Protein transport protein Sec24B (SEC24B), Homo sapiens (entries 1 to 237 of 712)

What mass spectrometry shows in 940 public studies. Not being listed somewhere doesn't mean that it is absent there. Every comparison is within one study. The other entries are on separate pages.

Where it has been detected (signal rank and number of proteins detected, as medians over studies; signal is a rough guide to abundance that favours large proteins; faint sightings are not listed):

• fibroblasts (Homo sapiens with Human betaherpesvirus 5) — no. 830 of 6900 (1 study)
• SCC13 cells — no. 820 of 4400 (1 study)
• organotypic epidermis — no. 1100 of 6700 (1 study)
• bone marrow-derived mesenchymal stromal cells — no. 350 of 650 (1 study)
• NLF cells — no. 820 of 3600 (1 study)
• HEK293T cells (Homo sapiens with Severe acute respiratory syndrome coronavirus 2) — no. 1000 of 5200 (1 study)
• HCCLM3 cells — no. 1200 of 5800 (1 study)
• iPSC-derived endothelial cells — no. 1300 of 6700 (1 study)
• cholangiocytes — no. 1500 of 7500 (1 study)
• SNU-C5 cells (Homo sapiens with Escherichia coli) — no. 1600 of 9100 (1 study)
• MRC-5 cells — no. 1300 of 5900 (1 study)
• D283 Med cells — no. 1700 of 9600 (1 study)
• TIG-3 cells — no. 1500 of 6700 (1 study)
• MRC-5 cells (Homo sapiens with Simian adenovirus Y25 with Severe acute respiratory syndrome coronavirus 2) — no. 1400 of 5900 (1 study)
• fibroblasts (Homo sapiens with Murine respirovirus) — no. 1500 of 7300 (1 study)
• cervical squamous cell carcinoma cells — no. 1400 of 6300 (1 study)
• HFF-1 cells (Homo sapiens with Human betaherpesvirus 5) — no. 1300 of 5100 (1 study)
• bone marrow plasma cells — no. 1300 of 4900 (2 studies, 880 to 1700)
• lentoid bodies — no. 1700 of 8700 (1 study)
• bone marrow mesenchymal stromal cells — no. 1400 of 5800 (1 study)
• medulloblastoma tumor — no. 1700 of 8300 (1 study)
• glioma stem cells — no. 1600 of 7000 (3 studies, 1400 to 3500)
• craniopharyngioma — no. 1100 of 3600 (1 study)
• bronchial epithelial cells (Homo sapiens with Severe acute respiratory syndrome coronavirus 2) — no. 1400 of 5400 (1 study)
• placenta barrier model — no. 1600 of 7000 (1 study)
• bronchial epithelial cells (Homo sapiens with Severe acute respiratory syndrome-related coronavirus) — no. 1400 of 5400 (1 study)
• interventricular septum — no. 1400 of 5400 (1 study)
• NBL-S cells — no. 1200 of 3900 (1 study)
• SNU-C5 cells — no. 1700 of 8000 (1 study)
• A549 cells (Homo sapiens with Human adenovirus C serotype 5) — no. 1400 of 5600 (1 study)
• prostate tumor orthograft (Homo sapiens with Mus musculus) — no. 1000 of 3000 (1 study)
• SaOS-2 cells — no. 1400 of 5400 (2 studies, 1000 to 1800)
• HFFF-TERT fibroblasts (Homo sapiens with Human betaherpesvirus 5) — no. 1600 of 7000 (2 studies)
• intestinal epithelial cell monolayers — no. 1400 of 5500 (1 study)
• HFFF-TERT fibroblasts (Homo sapiens with human cytomegalovirus) — no. 1500 of 5800 (1 study)
• MKN45 cells — no. 970 of 2400 (1 study)
• liver spheroids — no. 1500 of 5900 (1 study)
• osteoblasts — no. 1700 of 7100 (1 study)
• HT-1080 cells — no. 1800 of 8200 (3 studies, 1800 to 2300)
• A549 cells (Homo sapiens with Simian adenovirus Y25 with Severe acute respiratory syndrome coronavirus 2) — no. 1600 of 6400 (1 study)
• LS1034 cells — no. 1800 of 7900 (1 study)
• urothelial cells — no. 1800 of 7500 (1 study)
• LS180 cells — no. 2100 of 11000 (1 study)
• renal proximal tubular epithelial cells (Homo sapiens with BK polyomavirus) — no. 1800 of 7500 (1 study)
• A-498 cells — no. 1800 of 7400 (1 study)
• synovial fibroblasts — no. 1600 of 6000 (1 study)
• NCI-H292 cells — no. 1600 of 6000 (1 study)
• renal proximal tubular epithelial cells — no. 1800 of 7500 (1 study)
• exocrine pancreas — no. 1700 of 6700 (1 study)
• medulloblastoma — no. 1800 of 7700 (2 studies, 1700 to 2000)
• VM-Cub-1 cells — no. 1000 of 2400 (1 study)
• glioblastoma stem cells — no. 1200 of 3400 (1 study)
• giant cell tumor of bone cells — no. 1800 of 7000 (1 study)
• intestinal organoid monolayers (Homo sapiens with microbial community) — no. 1700 of 6300 (1 study)
• HMC3 cells — no. 1900 of 8100 (2 studies, 1700 to 2200)
• white matter — no. 1800 of 6900 (1 study)
• pancreatic stroma — no. 970 of 2000 (1 study)
• pancreatic cancer cells — no. 1800 of 7000 (2 studies, 1500 to 2200)
• adrenal gland — no. 1700 of 6300 (3 studies, 1600 to 2000)
• osteosarcoma cells — no. 1800 of 7100 (1 study)
• urothelial cells (Homo sapiens with BK polyomavirus) — no. 1900 of 7500 (1 study)
• liver sinusoidal endothelial cells — no. 1800 of 6800 (1 study)
• HBLAK cells — no. 1100 of 2400 (1 study)
• bronchial epithelial cells — no. 1300 of 3600 (2 studies, 1200 to 1500)
• KM12 cells — no. 1800 of 6700 (1 study)
• MEL202 R625G-DEG cells — no. 2000 of 7900 (1 study)
• cultured breast cell line — no. 1800 of 6900 (1 study)
• induced neurons — no. 1900 of 7600 (3 studies, 1700 to 2800)
• BJ-5ta cells — no. 1800 of 6400 (1 study)
• tumor — no. 1800 of 6200 (1 study)
• LM2 cells — no. 1900 of 7400 (1 study)
• articular chondrocytes — no. 1900 of 7200 (1 study)
• hTERT RPE-1 cells — no. 1900 of 7100 (3 studies, 1700 to 2100)
• U-87 MG cells — no. 2000 of 7400 (3 studies, 1800 to 2500)
• Hep3B2.1-7 cells — no. 1900 of 6600 (1 study)
• HFFF2 cells (Homo sapiens with Human betaherpesvirus 5) — no. 1900 of 6800 (1 study)
• CD8+ CAR-T cells — no. 1800 of 6400 (1 study)
• iPSC-derived astrocytes (Homo sapiens with JC polyomavirus) — no. 2000 of 7600 (1 study)
• lymphoma cell lines — no. 2200 of 9100 (1 study)
• HL-60 cells — no. 1800 of 5700 (3 studies, 1700 to 2800)
• blood outgrowth endothelial cells — no. 2100 of 8300 (1 study)
• LNCaP cells — no. 1800 of 6000 (7 studies, 1400 to 2500)
• MelJuSo cells — no. 1900 of 6700 (1 study)
• GSC456 glioblastoma stem cells — no. 2000 of 7000 (1 study)
• MOLT-4 cells — no. 1700 of 5600 (2 studies, 1200 to 2300)
• JeKo-1 cells — no. 1700 of 5500 (1 study)
• pluripotent stem cell-derived neurons — no. 1500 of 4100 (1 study)
• iPSC-derived neuronal cells — no. 2100 of 7600 (1 study)
• iPSC-derived retinal pigment epithelium — no. 2100 of 7600 (1 study)
• NB1 cells — no. 2200 of 8300 (2 studies, 1600 to 2700)
• WM239A cells — no. 2000 of 7200 (1 study)
• PNT1A cells — no. 1700 of 5300 (1 study)
• myoblasts — no. 1400 of 3400 (1 study)
• coronary artery smooth muscle cells — no. 1500 of 3800 (1 study)
• A549 cells (Homo sapiens with Influenza B virus) — no. 1800 of 5300 (1 study)
• myoblasts (Homo sapiens with Zika virus) — no. 1400 of 3300 (1 study)
• pancreatic islets — no. 1600 of 4700 (3 studies, 1600 to 1700)
• neural stem cells — no. 2200 of 8400 (2 studies, 1900 to 2500)
• RKO cells — no. 1900 of 5900 (7 studies, 1500 to 3100)
• coronary artery endothelial cells — no. 1700 of 4800 (1 study)
• pericytes — no. 2000 of 6500 (1 study)
• liver endothelial cells — no. 2300 of 8400 (1 study)
• mesenchymal stem cells — no. 1900 of 6300 (3 studies, 1600 to 2400)
• esophagus — no. 1900 of 5800 (3 studies, 1300 to 2500)
• pancreatic neuroendocrine neoplasm — no. 2100 of 7000 (1 study)
• BxPC-3 cells — no. 1400 of 3300 (3 studies)
• Huh1 cells — no. 1900 of 5900 (2 studies, 1300 to 2500)
• cardiac organoids — no. 2000 of 6600 (1 study)
• head and neck squamous cell carcinoma tumor — no. 2400 of 9200 (1 study)
• SUIT-2 cells — no. 1200 of 2500 (1 study)
• mammary xenograft tumor (Homo sapiens with Mus musculus) — no. 2200 of 8100 (1 study)
• 1BR3-hTERT cells — no. 2100 of 7400 (1 study)
• TEX cells — no. 2100 of 6800 (1 study)
• vertebra bone marrow — no. 1900 of 5400 (1 study)
• Merkel cell carcinoma xenograft tumor (Homo sapiens with Mus musculus) — no. 2600 of 11000 (1 study)
• N/TERT keratinocytes — no. 1700 of 4700 (1 study)
• iPSC-derived myoblasts — no. 1900 of 5700 (1 study)
• endothelial cells — no. 1700 of 4300 (1 study)
• fibroblasts — no. 1900 of 5700 (6 studies, 1400 to 4100)
• UM-UC-3 cells — no. 1600 of 4100 (2 studies, 1500 to 1800)
• kidney endothelial cells — no. 2300 of 8500 (1 study)
• HMy2.C1R cells — no. 2200 of 7700 (1 study)
• A673 cells — no. 2000 of 5900 (2 studies, 1700 to 2200)
• H4 cells — no. 1800 of 5100 (1 study)
• CHP-212 cells — no. 1100 of 1900 (1 study)
• HPAC cells — no. 1700 of 4300 (2 studies, 1400 to 2000)
• hepatic stellate cells — no. 2100 of 6400 (1 study)
• Purkinje cells — no. 1500 of 3400 (1 study)
• C-28/I2 cells — no. 1600 of 3800 (1 study)
• SKOV3-IP1 cells — no. 2000 of 6300 (1 study)
• hepatocytes — no. 1600 of 4100 (7 studies, 1300 to 2600)
• A2780 cells — no. 2200 of 7300 (3 studies, 1900 to 3200)
• HLE-B3 cells — no. 1800 of 4600 (1 study)
• HPDE cells — no. 1300 of 2500 (1 study)
• SK-BR-3 cells — no. 1900 of 5600 (3 studies, 1800 to 2300)
• H1299 cells — no. 2200 of 7300 (3 studies, 1900 to 2300)
• Ewing sarcoma cells — no. 2200 of 7300 (1 study)
• skin tumor — no. 2100 of 6500 (1 study)
• frontal cortex — no. 1900 of 5100 (2 studies, 1400 to 2400)
• lung endothelial cells — no. 2400 of 8500 (1 study)
• circulating osteoprogenitor cells — no. 1400 of 2900 (1 study)
• fibroblasts (Homo sapiens with human cytomegalovirus) — no. 2100 of 6600 (1 study)
• brain endothelial cells — no. 2400 of 8500 (1 study)
• HaCaT cells (Homo sapiens with Human alphaherpesvirus 1) — no. 2100 of 6600 (1 study)
• HaCaT cells — no. 2400 of 8400 (3 studies, 2200 to 3200)
• cardiac endothelial cells — no. 2400 of 8400 (1 study)
• embryonic stem cells — no. 2300 of 7200 (5 studies, 1900 to 2700)
• Flp-In T-REx 293 cells — no. 2400 of 8300 (1 study)
• skin fibroblasts — no. 1800 of 4300 (6 studies, 820 to 5100)
• colon organoids — no. 2000 of 5400 (2 studies, 1000 to 2900)
• iPSC-derived neurons — no. 2200 of 6900 (5 studies, 1200 to 3400)
• CD34+ hematopoietic stem/progenitor cells — no. 2200 of 7000 (1 study)
• trophectoderm-like cells — no. 2500 of 8600 (1 study)
• ARPE-19 cells — no. 2200 of 6600 (2 studies, 1900 to 2500)
• iPSC-derived neural cells — no. 2500 of 8300 (1 study)
• Panc 10.05 cells — no. 2000 of 5500 (1 study)
• SW1710 cells — no. 1400 of 2500 (1 study)
• HUVEC — no. 2200 of 6500 (5 studies, 1500 to 2400)
• RERF-LC-KJ cells — no. 1500 of 3300 (1 study)
• bone marrow mesenchymal stem cells — no. 2000 of 5500 (2 studies, 1800 to 2200)
• T24 cells — no. 2400 of 7700 (2 studies, 1900 to 2900)
• glioblastoma cells — no. 2300 of 6800 (4 studies, 1900 to 2300)
• premotor cortex — no. 1700 of 3700 (1 study)
• kidney tubulointerstitium — no. 2300 of 6800 (1 study)
• kidney tubular epithelial cells — no. 2600 of 9200 (1 study)
• CFPAC-1 cells — no. 1300 of 2300 (1 study)
• PSN1 cells — no. 2600 of 8900 (1 study)
• CD4+ T cells — no. 2400 of 7700 (2 studies, 2300 to 2600)
• skeletal muscle myotubes — no. 1600 of 3400 (2 studies, 1400 to 1900)
• liver — no. 1900 of 4800 (18 studies, middle half 1600 to 2200)
• metastatic tumor — no. 1300 of 2100 (1 study)
• pancreatic duct-like organoids — no. 2000 of 5200 (2 studies, 1800 to 2200)
• MCF10A cells — no. 2200 of 6000 (8 studies, middle half 1600 to 2500)
• VCaP cells — no. 2200 of 6300 (2 studies, 1400 to 3100)
• aortic endothelial cells — no. 2200 of 6100 (2 studies, 1900 to 2500)
• prostate cancer cells — no. 2800 of 9600 (1 study)
• colorectal cancer organoids — no. 2200 of 6300 (2 studies, 1800 to 2600)
• EA.hy926 cells — no. 2500 of 7900 (2 studies, 2300 to 2700)
• SNU-423 cells — no. 2300 of 6600 (1 study)
• HFFF2 cells — no. 2300 of 6700 (1 study)
• cancer-associated fibroblasts — no. 2300 of 6700 (2 studies, 2300 to 2400)
• retina — no. 1800 of 4100 (2 studies, 1200 to 2500)
• HFFF-TERT fibroblasts — no. 2300 of 6900 (2 studies, 1500 to 3200)
• HFFF-TERT fibroblasts (Homo sapiens with Vaccinia virus) — no. 2400 of 6900 (2 studies, 1500 to 3200)
• MDA-MB-231-LM2 cells — no. 2100 of 5600 (1 study)
• monocyte-derived macrophages — no. 2200 of 5800 (5 studies, 1800 to 2600)
• cultured adipocytes — no. 2200 of 6000 (1 study)
• AML blasts — no. 2200 of 5800 (2 studies, 1500 to 2800)
• metastatic pancreatic ductal adenocarcinoma tumor — no. 2400 of 7000 (1 study)
• primary hepatocytes — no. 2100 of 5400 (2 studies)
• naive pluripotent stem cells — no. 1900 of 4300 (1 study)
• MCF-7 cells — no. 2100 of 5400 (23 studies, middle half 1800 to 2800)
• mature monocyte-derived dendritic cells (Homo sapiens with human herpesvirus 1) — no. 1700 of 3800 (1 study)
• WaGa cells (Homo sapiens with Merkel cell polyomavirus) — no. 1800 of 4200 (1 study)
• MKL-1 cells (Homo sapiens with Merkel cell polyomavirus) — no. 1800 of 3900 (1 study)
• A549-hACE2 cells (Homo sapiens with Severe acute respiratory syndrome coronavirus 2) — no. 2400 of 6700 (1 study)
• NCI-H1975 cells — no. 2600 of 7900 (1 study)
• SUM159PT cells — no. 2200 of 5600 (5 studies, 1800 to 2700)
• QH cells — no. 1700 of 3500 (1 study)
• UPMM2 cells — no. 1600 of 3000 (1 study)
• prostate cancer organoids — no. 2400 of 7100 (1 study)
• enteroids — no. 2300 of 6300 (1 study)
• OKF6/TERT1 cells — no. 1900 of 4100 (1 study)
• kidney cortex — no. 2300 of 6200 (1 study)
• T-REx-293 cells — no. 2400 of 7100 (2 studies, 2200 to 2700)
• skin organoid epidermis — no. 2400 of 7100 (1 study)
• UPMD2 cells — no. 1600 of 3200 (1 study)
• QBI-293 cells — no. 2400 of 7000 (1 study)
• UPMM3 cells — no. 1700 of 3200 (1 study)
• SK-OV-3 cells — no. 1800 of 3900 (3 studies, 1700 to 2100)
• peripheral blood leukocytes — no. 1900 of 4100 (1 study)
• naive T cells — no. 2200 of 5400 (1 study)
• iPSC-derived astrocytes — no. 2400 of 6800 (4 studies, 1400 to 2600)
• brain organoids (Homo sapiens with Oropouche virus) — no. 2100 of 5200 (1 study)
• LS174T cells — no. 2000 of 4700 (2 studies, 1900 to 2100)
• prefrontal cortex — no. 2700 of 8500 (1 study)
• pancreatic tumor — no. 2700 of 8200 (2 studies, 2500 to 2800)
• HAP1 cells — no. 2500 of 7000 (11 studies, middle half 2000 to 2700)
• SUP-T1 cells — no. 1600 of 3100 (1 study)
• OECM-1 cells — no. 2400 of 6700 (1 study)
• BJ fibroblasts — no. 1500 of 2500 (1 study)
• HT-29 cells — no. 2600 of 7500 (5 studies, 2300 to 2900)
• HCT116 cells — no. 2200 of 5600 (30 studies, middle half 1800 to 2600)
• heart left ventricle — no. 2200 of 5500 (3 studies, 2000 to 2700)
• A549-hACE2 cells — no. 2400 of 6700 (1 study)
• SH-SY5Y cells — no. 2600 of 7500 (12 studies, middle half 1900 to 2800)
• jejunal enterocytes — no. 2300 of 6200 (1 study)
• Jurkat cells — no. 2400 of 6500 (13 studies, middle half 2300 to 3000)
• A431 cells — no. 2700 of 7900 (3 studies, 2500 to 3100)
• RPE1 cells — no. 2000 of 4600 (3 studies, 1700 to 2600)
• BT-474 cells — no. 2300 of 5800 (4 studies, 390 to 2600)
• pericytes (Homo sapiens with Human immunodeficiency virus 1 with Severe acute respiratory syndrome coronavirus 2) — no. 2400 of 6500 (1 study)
• HepaRG cells — no. 1400 of 2200 (1 study)
• dentate gyrus — no. 2100 of 4900 (1 study)
• MDA-MB-231 cells — no. 2200 of 5300 (26 studies, middle half 1900 to 2500)
• cortical organoids — no. 2100 of 4900 (4 studies, 2100 to 2900)
• NCI-H23 cells — no. 2400 of 6100 (2 studies, 2300 to 2400)